# PP_2475 Transcriptional regulator, TetR family in Pseudomonas putida

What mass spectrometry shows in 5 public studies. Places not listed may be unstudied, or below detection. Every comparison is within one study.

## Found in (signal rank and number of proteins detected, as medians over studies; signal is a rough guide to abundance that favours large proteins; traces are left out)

  cultured cells [no. 1500 of 2400 (4 studies, 1300 to 1900)]

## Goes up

  p-coumarate added to D-alanine and L-malate vs D-alanine and L-malate alone [engineered Pseudomonas putida KT2440 strain grown in M9 minimal medium]: 1.5-fold (n=3)
  24 h vs 8 h in deepwell plates [Pseudomonas putida KT2440 engineered strain 2595]: 1.5-fold (n=3)
  48 h vs 8 h in deepwell plates [Pseudomonas putida KT2440 engineered strain 2595]: 2.6-fold (n=3)
  24 h vs 8 h in tubes [Pseudomonas putida KT2440 engineered strain 2595]: 1.6-fold (n=3)
  48 h vs 8 h in tubes [Pseudomonas putida KT2440 engineered strain 2595]: 3-fold (n=3)